# Macaca fascicularis ACAN – Aggrecan

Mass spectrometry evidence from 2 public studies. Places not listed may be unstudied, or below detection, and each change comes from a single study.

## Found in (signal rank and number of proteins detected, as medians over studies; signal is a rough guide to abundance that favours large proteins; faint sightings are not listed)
- spinal cord: rank 1400 of 5200 (1 study)
- cerebral cortex: rank 2100 of 5300 (1 study)

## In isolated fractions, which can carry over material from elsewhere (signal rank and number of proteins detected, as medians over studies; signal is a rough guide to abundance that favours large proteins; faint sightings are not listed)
- cerebral cortex, synaptosomes: rank 1200 of 7900 (1 study)